# rps-17 – Small ribosomal subunit protein eS17, Neurospora crassa [P27770]

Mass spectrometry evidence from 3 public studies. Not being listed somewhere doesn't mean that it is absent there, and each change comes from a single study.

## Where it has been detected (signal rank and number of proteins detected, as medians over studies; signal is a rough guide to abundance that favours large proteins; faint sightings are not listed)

  cultured cells — no. 310 of 3200 (2 studies, 200 to 420)
  conidia — no. 450 of 3600 (1 study)
  mycelium — no. 530 of 3600 (1 study)